Peptidase M61 domain protein (ZMO1593) in Zymomonas mobilis

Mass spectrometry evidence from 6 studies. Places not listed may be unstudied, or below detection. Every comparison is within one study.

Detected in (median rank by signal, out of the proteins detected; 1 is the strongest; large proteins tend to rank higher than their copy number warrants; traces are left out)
  cultured cells — #430 of 1500 (6 studies, 110 to 1000)

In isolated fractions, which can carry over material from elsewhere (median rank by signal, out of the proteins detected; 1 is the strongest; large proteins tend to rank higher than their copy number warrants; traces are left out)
  cultured cells, culture medium — #330 of 1200 (1 study)

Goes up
  cellobiose-adapted growth vs glucose growth — cell pellets of Zymomonas mobilis ZM4 expressing Caulobacter crescentus glycosyl hydrolase GH3 — 3.4-fold (n=3)
  sucrose-adapted growth vs glucose growth — cell pellets of Zymomonas mobilis ZM4 expressing Caulobacter crescentus glycosyl hydrolase GH3 — 1.7-fold (n=3)
  minimal vs rich medium, anaerobic, growth phase — Zymomonas mobilis ZM4 cells grown in minimal medium with glucose vs Zymomonas mobilis ZM4 cells grown in rich medium with glucose — 7.4-fold (n=3)
  minimal vs rich medium, anaerobic, stationary phase — Zymomonas mobilis ZM4 cells grown in minimal medium with glucose vs Zymomonas mobilis ZM4 cells grown in rich medium with glucose — 8.1-fold (n=3)

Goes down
  lignocellulose-derived inhibitors vs none, early-xylose phase — xylose-utilizing Zymomonas mobilis 2032 cells fermenting synthetic hydrolysate — 1.7-fold (n=3)
  lignocellulose-derived inhibitors vs none, late-xylose phase — xylose-utilizing Zymomonas mobilis 2032 cells fermenting synthetic hydrolysate — 1.7-fold (n=3)
  aerobic vs anaerobic growth, rich medium, growth phase — Zymomonas mobilis ZM4 cells grown in rich medium with glucose — 2-fold (n=3)
  aerobic vs anaerobic growth, rich medium, stationary phase — Zymomonas mobilis ZM4 cells grown in rich medium with glucose — 1.8-fold (n=3)
  50% hydrolysate vs minimal medium — Zymomonas mobilis ZM4 cultures grown anaerobically — 3.5-fold (n=3)
  100% hydrolysate vs minimal medium — Zymomonas mobilis ZM4 cultures grown anaerobically — 14-fold (n=3)
  0.8 M ethanol vs untreated minimal medium — Zymomonas mobilis ZM4 cultures grown anaerobically — 1.6-fold (n=3)
  0.15 M isobutanol vs untreated minimal medium — Zymomonas mobilis ZM4 cultures grown anaerobically — 3.7-fold (n=4)